Arabidopsis thaliana Transmembrane emp24 domain-containing protein p24delta5 (At1g21900)

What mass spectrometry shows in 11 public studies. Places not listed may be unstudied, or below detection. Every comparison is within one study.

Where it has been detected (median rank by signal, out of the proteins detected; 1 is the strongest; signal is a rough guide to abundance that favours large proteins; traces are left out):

- shoot [#960 of 6000 (3 studies, 290 to 2500)]
- dry seed [#970 of 2800 (1 study)]
- seed [#1700 of 7800 (1 study)]
- root [#1800 of 7100 (4 studies, 670 to 2700)]
- cultured cells [#2000 of 4700 (2 studies, 1400 to 2600)]
- whole plant [#6600 of 10000 (1 study)]

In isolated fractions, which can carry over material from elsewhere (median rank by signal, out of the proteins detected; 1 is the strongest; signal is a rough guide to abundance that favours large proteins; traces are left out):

- seed, monosomes [#250 of 6300 (1 study)]
- seed, polysomes [#630 of 5300 (1 study)]

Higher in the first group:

- Cvi-0 vs Col-0, imbibed seeds, monosomal fraction [seeds of Arabidopsis thaliana accession Cvi-0 vs seeds of Arabidopsis thaliana accession Col-0]: 3.6× (n=3)
- carbon starvation vs control with carbon, in atg7 knockout [Arabidopsis thaliana plants]: quantified only in atg7 carbon starvation (n=4)